**Rhodotorula toruloides RHTO_06717, Homoisocitrate dehydrogenase**

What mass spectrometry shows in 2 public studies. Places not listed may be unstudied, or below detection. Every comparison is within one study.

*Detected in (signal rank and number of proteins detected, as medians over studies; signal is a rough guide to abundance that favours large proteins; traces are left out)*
cultured cells [no. 230 of 3000 (2 studies, 200 to 260)]

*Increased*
Rhodotorula toruloides cells grown on xylose in batch bioreactors | adapted strain with 20 mmol/L H2O2 (171 h) vs parental strain without H2O2 (168 h), both in late stationary phase | 1.8x (n=3)

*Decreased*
Rhodotorula toruloides cells grown on xylose in batch bioreactors | 120 h stationary phase vs 48 h exponential phase | 2.2x (n=3)
Rhodotorula toruloides cells grown on xylose in batch bioreactors | 168 h late stationary phase vs 48 h exponential phase | 2.1x (n=3)